PDK1 (Protein-serine/threonine kinase) in Gallus gallus [F1NLP2]

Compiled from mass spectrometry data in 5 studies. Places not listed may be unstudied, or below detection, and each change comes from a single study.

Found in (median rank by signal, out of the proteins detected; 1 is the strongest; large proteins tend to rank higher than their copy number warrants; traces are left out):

  brain  #1700 of 6300 (1 study)
  midbrain  #2100 of 5800 (1 study)
  chondrogenic micromass culture  #3500 of 5900 (1 study)
  DT40 cells  #3600 of 6100 (1 study)

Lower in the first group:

  chondrogenic micromass cultures from chicken embryonic limb bud chondroprogenitor cells | day 15 vs day 1 of chondrogenic culture | 1.9-fold (n=3)

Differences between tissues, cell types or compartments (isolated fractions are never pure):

  Gallus gallus embryo cells | migrasomes (trypsin) vs cell body | 2-fold higher (n=2)